## Tc00.1047053508461.280, Protein kinase A catalytic subunit isoform 2, putative, Trypanosoma cruzi

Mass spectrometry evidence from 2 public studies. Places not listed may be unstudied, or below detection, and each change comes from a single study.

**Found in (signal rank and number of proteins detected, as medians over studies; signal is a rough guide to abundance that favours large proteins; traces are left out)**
  epimastigotes: no. 510 of 7500 (1 study)
  trypomastigotes: no. 660 of 3400 (1 study)
  cultured cells: no. 740 of 1900 (1 study)
  cultured cells: no. 970 of 1900 (1 study)